## TGGT1_278830 (Glucose-6-phosphate 1-dehydrogenase), Toxoplasma gondii

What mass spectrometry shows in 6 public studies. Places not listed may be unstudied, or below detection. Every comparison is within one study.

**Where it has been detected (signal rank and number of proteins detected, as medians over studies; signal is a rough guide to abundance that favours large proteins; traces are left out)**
tachyzoites: no. 280 of 4400 (3 studies, 230 to 320)
cultured cells: no. 310 of 2600 (1 study)

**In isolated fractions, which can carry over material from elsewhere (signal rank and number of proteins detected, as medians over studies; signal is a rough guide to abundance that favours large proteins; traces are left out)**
tachyzoites, secreted proteins: no. 110 of 610 (1 study)
tachyzoites, vesicle-depleted supernatant: no. 120 of 510 (1 study)

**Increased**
cultured human cells | Toxoplasma gondii infection vs uninfected | quantified only in infected (n=6)